# Eci2 Enoyl-CoA delta isomerase 2 in Mus musculus [Q9WUR2] (entries 1 to 196 of 393)

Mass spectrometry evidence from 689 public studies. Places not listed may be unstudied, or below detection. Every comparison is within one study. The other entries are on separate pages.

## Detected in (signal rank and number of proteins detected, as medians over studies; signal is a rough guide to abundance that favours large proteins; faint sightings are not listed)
- right ventricle — #350 of 4800 (4 studies, 220 to 420)
- left ventricle — #400 of 4700 (6 studies, 190 to 400)
- heart — #340 of 3400 (36 studies, middle half 300 to 420)
- type II pneumocytes — #240 of 1600 (1 study)
- cardiomyocytes — #250 of 1600 (4 studies, 210 to 330)
- liver-recruited macrophages — #430 of 4600 (1 study)
- brown adipose tissue — #420 of 4300 (11 studies, middle half 330 to 530)
- kidney tubules — #530 of 6100 (2 studies, 300 to 770)
- gonadal adipose tissue — #550 of 6400 (1 study)
- heart left ventricle — #380 of 2900 (7 studies, 180 to 690)
- heart infarct border zone — #380 of 2900 (1 study)
- adipose tissue — #580 of 6500 (1 study)
- kidney — #500 of 4800 (26 studies, middle half 440 to 700)
- primary hepatocytes — #520 of 4900 (2 studies, 480 to 550)
- muscle-tendon junction — #450 of 3400 (1 study)
- left atrium — #580 of 5300 (2 studies, 260 to 900)
- hepatocytes — #480 of 3600 (6 studies, 290 to 930)
- right atrium — #620 of 5500 (2 studies, 280 to 950)
- astrocytes — #720 of 6800 (2 studies, 270 to 1200)
- liver — #640 of 4500 (97 studies, middle half 490 to 800)
- midbrain — #690 of 5100 (1 study)
- orthotopic ovarian tumor — #300 of 930 (1 study)
- forebrain — #870 of 7600 (1 study)
- hepatoma cells — #930 of 8600 (1 study)
- gonadal white adipocytes — #910 of 7600 (1 study)
- abscess interface (Mus musculus with Staphylococcus aureus) — #520 of 2200 (1 study)
- soleus muscle — #660 of 3500 (8 studies, middle half 530 to 740)
- small intestine — #860 of 6000 (2 studies, 610 to 1100)
- diaphragm — #910 of 6100 (1 study)
- tendon — #640 of 3000 (2 studies, 520 to 750)
- skeletal muscle fibers — #520 of 1700 (2 studies, 330 to 710)
- muscle — #760 of 3500 (2 studies, 550 to 960)
- kidney glomerulus — #1200 of 8800 (1 study)
- lung fibroblasts — #1100 of 7100 (1 study)
- dorsal root ganglion — #1200 of 7900 (3 studies, 1200 to 1400)
- extensor digitorum longus muscle — #800 of 3400 (2 studies, 490 to 1100)
- brain endothelial cells — #860 of 3700 (6 studies, 460 to 1700)
- spinal cord stem cell cultures — #990 of 4900 (1 study)
- kidney cortex — #600 of 1700 (2 studies, 450 to 740)
- reprogrammed hepatocytes — #920 of 3800 (1 study)
- splenic red pulp macrophages — #1200 of 6400 (1 study)
- skeletal muscle — #880 of 3300 (15 studies, middle half 580 to 1100)
- KP-1 cells — #940 of 3600 (1 study)
- large intestine — #1400 of 7300 (1 study)
- neural stem cells — #1000 of 4000 (3 studies, 540 to 2700)
- dentate gyrus — #990 of 3800 (2 studies, 860 to 1100)
- flexor digitorum brevis muscle — #660 of 1700 (1 study)
- ovary — #1400 of 6900 (2 studies, 1000 to 1700)
- gastrocnemius muscle — #960 of 3400 (5 studies, 680 to 1600)
- calvarial osteoblasts — #1200 of 4800 (1 study)
- thoracic aorta — #1500 of 7900 (1 study)
- LLC cells — #1300 of 5500 (1 study)
- B16 cells — #1300 of 5600 (1 study)
- epididymal white adipose tissue — #1200 of 4800 (5 studies, 1000 to 2200)
- small intestine epithelium — #1200 of 4900 (1 study)
- subcutaneous white adipose tissue — #1400 of 6100 (3 studies, 640 to 2400)
- urine — #800 of 2000 (1 study)
- kidney abscess (Mus musculus with Staphylococcus aureus) — #820 of 2100 (1 study)
- quadriceps muscle — #1000 of 3100 (3 studies, 760 to 1100)
- glomerulus — #1200 of 4200 (5 studies, 660 to 1900)
- intestinal epithelial cells — #1600 of 7300 (1 study)
- intestine — #1700 of 7600 (3 studies, 1200 to 2100)
- thalamus — #1800 of 8800 (1 study)
- alveolar type 2 cells — #1200 of 3700 (1 study)
- cerebellum — #1400 of 5500 (9 studies, middle half 1300 to 1800)
- spinal cord neural stem cells — #1400 of 5400 (1 study)
- lung — #1500 of 5700 (19 studies, middle half 1400 to 2000)
- KPK cells — #1200 of 3700 (1 study)
- inhibitory forebrain neurons — #1200 of 3800 (1 study)
- testis — #1500 of 5500 (8 studies, middle half 1100 to 1700)
- brainstem — #1400 of 5000 (2 studies)
- stomach — #1800 of 7700 (3 studies, 1000 to 2700)
- cortex — #1500 of 5400 (2 studies, 780 to 2200)
- thymus — #1800 of 7800 (3 studies, 1500 to 2500)
- hypothalamus — #1600 of 6000 (7 studies, 1100 to 2200)
- pancreatic islets — #1600 of 5700 (6 studies, 1000 to 1600)
- gastric epithelial cells — #1400 of 4400 (1 study)
- mesangial cells — #1300 of 3500 (1 study)
- bone marrow — #1900 of 7600 (2 studies, 1500 to 2300)
- circle of Willis — #1400 of 4000 (1 study)
- peritoneal mast cells — #1500 of 4700 (1 study)
- cortical neurons (Mus musculus with West Nile virus) — #1600 of 4800 (1 study)
- cerebral microvessels — #1100 of 2300 (1 study)
- podocytes — #1700 of 5500 (2 studies, 810 to 2500)
- aortic arch — #930 of 1700 (1 study)
- rectus femoris muscle — #1200 of 2700 (1 study)
- pulmonary artery smooth muscle cells — #1100 of 2200 (1 study)
- peritoneal macrophages — #1900 of 6800 (1 study)
- MEF cells — #1700 of 5100 (1 study)
- subcutaneous adipose tissue — #1900 of 6200 (2 studies, 1200 to 2600)
- cultured microglia — #2000 of 7000 (1 study)
- suprachiasmatic nucleus — #910 of 1500 (1 study)
- triceps brachii muscle — #1100 of 2000 (1 study)
- NCU10K cells — #1400 of 3600 (1 study)
- Y1 cells — #1400 of 3400 (1 study)
- visceral adipose tissue — #1900 of 6300 (2 studies, 1300 to 2500)
- tenocytes — #1900 of 6200 (1 study)
- nucleus accumbens — #1800 of 5400 (1 study)
- cortical GFP-negative cells — #1500 of 3900 (2 studies, 1400 to 1600)
- sperm — #1600 of 4200 (3 studies, 1600 to 1700)
- alveolar macrophages — #1500 of 4000 (1 study)
- Th17 cells — #1900 of 6000 (1 study)
- liver sinusoidal endothelial cells — #2000 of 6500 (1 study)
- pancreatic epithelial cells — #1800 of 5400 (1 study)
- glomerular endothelial cells — #1600 of 4000 (1 study)
- aorta — #1600 of 4000 (4 studies, 1200 to 2000)
- reticulocytes — #1200 of 2500 (1 study)
- 3T3-L1 adipocytes — #1400 of 3000 (1 study)
- microglia — #1900 of 6000 (9 studies, middle half 1500 to 2000)
- paw skin — #2100 of 6900 (2 studies, 2000 to 2300)
- brain — #1900 of 5400 (39 studies, middle half 1600 to 2400)
- Neuro-2a cells — #2100 of 6900 (3 studies, 1500 to 3800)
- cerebral cortex — #2000 of 6300 (11 studies, middle half 1700 to 2300)
- jejunum — #2300 of 7600 (2 studies, 1200 to 3300)
- kidney (Mus musculus with Mouse kidney parvovirus) — #1200 of 2100 (1 study)
- submandibular gland — #1600 of 3900 (1 study)
- spleen — #2200 of 7500 (9 studies, middle half 1900 to 2900)
- sciatic nerve — #1900 of 5500 (4 studies, 1100 to 2400)
- proximal colon — #2000 of 5900 (1 study)
- striatum — #2000 of 5700 (7 studies, 830 to 3000)
- cortical neurons — #1900 of 5200 (8 studies, middle half 1600 to 2200)
- C2C12 cells — #2000 of 6100 (2 studies, 1800 to 2300)
- fibroblasts — #2100 of 6400 (2 studies, 2000 to 2200)
- mixed forebrain culture — #1500 of 3300 (1 study)
- pericytes — #1900 of 5000 (1 study)
- neocortex — #1900 of 5100 (1 study)
- Purkinje cells — #1400 of 2600 (1 study)
- Hoxb8-derived macrophages — #1900 of 5100 (2 studies, 1300 to 2600)
- embryonic cerebral cortex — #2100 of 6200 (2 studies, 1800 to 2400)
- lung adenocarcinoma cells — #2000 of 5500 (1 study)
- bone marrow-derived dendritic cells — #1500 of 3200 (1 study)
- pancreas — #2300 of 7400 (2 studies, 2300 to 2400)
- bEnd.3 cells — #2000 of 5300 (2 studies, 1700 to 2300)
- ventral tegmental area — #1600 of 3200 (1 study)
- forebrain excitatory neurons — #1900 of 4700 (1 study)
- ileum — #2200 of 6100 (1 study)
- frontal cortex — #2000 of 5400 (2 studies, 1900 to 2200)
- tibialis anterior muscle — #1200 of 2000 (3 studies, 950 to 1300)
- olfactory bulb — #1900 of 4800 (2 studies, 1800 to 2000)
- corpus callosum — #2000 of 5100 (2 studies, 1700 to 2300)
- lymph node fibroblastic reticular cells — #1500 of 2800 (1 study)
- preosteoclasts — #2100 of 5600 (1 study)
- AML12 cells — #1800 of 4100 (3 studies, 1600 to 2900)
- superior mesenteric artery — #1400 of 2400 (1 study)
- primary neurons — #2700 of 9200 (1 study)
- spermatocytes — #2400 of 7000 (1 study)
- prefrontal cortex — #2200 of 6200 (3 studies, 1600 to 2800)
- GT1-7 cells — #1700 of 3700 (1 study)
- skin fibroblasts — #2100 of 5400 (1 study)
- Hepa 1-6 cells — #2200 of 6100 (2 studies, 1700 to 2700)
- osteoclasts — #1700 of 3400 (1 study)
- aortic root — #1400 of 2400 (1 study)
- skin — #1500 of 2600 (3 studies, 860 to 2000)
- embryo head — #2500 of 7400 (1 study)
- distal colon — #2300 of 6000 (1 study)
- MutuDC cells — #2400 of 6400 (1 study)
- B16-F10 cells — #2500 of 7400 (1 study)
- pancreatic cancer cells — #2500 of 7100 (1 study)
- granulosa cells — #1700 of 3200 (1 study)
- neural retina — #2400 of 6200 (2 studies, 2100 to 2600)
- hippocampus — #2000 of 4700 (34 studies, middle half 1600 to 2500)
- γδT17 cells — #2300 of 6100 (1 study)
- cancer-associated fibroblasts — #2200 of 5500 (1 study)
- embryonic fibroblasts — #2200 of 5500 (23 studies, middle half 1900 to 2800)
- hematopoietic progenitor cells — #2500 of 6600 (1 study)
- macrophages — #2300 of 5500 (2 studies, 2100 to 2400)
- cortical thymic epithelial cells — #1700 of 2900 (1 study)
- spinal cord — #1800 of 3400 (4 studies, 1300 to 2300)
- nucleus pulposus — #2000 of 4300 (1 study)
- T cells — #2400 of 6100 (3 studies, 1700 to 3200)
- preCFU-E bone marrow progenitors — #2100 of 4400 (1 study)
- leukemia stem cells — #2400 of 6100 (2 studies, 2400 to 2500)
- lymph node T cells — #2600 of 7000 (1 study)
- peritoneal exudate cells — #2200 of 4700 (1 study)
- BV-2 cells — #2500 of 6100 (4 studies, 1600 to 4000)
- back skin — #1900 of 3600 (1 study)
- marginal zone B cells — #2300 of 4900 (1 study)
- splenic marginal zone B cells — #2300 of 4900 (1 study)
- lineage-negative bone marrow cells — #2000 of 4000 (1 study)
- sublingual gland — #2000 of 3900 (1 study)
- cecum — #2100 of 4200 (1 study)
- iKras PDAC cells — #2300 of 5100 (1 study)
- LM3 cells — #2500 of 5800 (1 study)
- colon epithelial cells — #2300 of 4700 (5 studies, 1100 to 3400)
- posterior presomitic mesoderm — #2800 of 7400 (1 study)
- CD4+ T cells — #2800 of 7100 (7 studies, 1500 to 3700)
- primary myoblasts — #2400 of 5000 (2 studies, 2000 to 2800)
- neuroblastoma tumor — #3000 of 8200 (2 studies, 2000 to 4000)
- spermatogonia — #2600 of 5900 (2 studies, 2400 to 2800)
- glomeruli — #3300 of 9700 (1 study)
- hippocampal neurons — #2900 of 7300 (2 studies, 2000 to 3800)
- colon — #2200 of 4400 (8 studies, middle half 2100 to 2600)
- blood basophils — #2100 of 3700 (1 study)
- colon epithelium (Mus musculus with Citrobacter rodentium) — #2700 of 6300 (1 study)
- cortical astrocytes — #2700 of 6500 (1 study)
- somites — #3000 of 7500 (1 study)